**APZ42_034120 (Uncharacterized protein), Daphnia magna**

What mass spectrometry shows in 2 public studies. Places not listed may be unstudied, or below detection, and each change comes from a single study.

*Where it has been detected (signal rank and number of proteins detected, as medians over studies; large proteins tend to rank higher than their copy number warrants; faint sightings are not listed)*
  whole body  no. 720 of 4400 (1 study)
  gut  no. 810 of 5000 (1 study)
  whole organism  no. 860 of 2300 (1 study)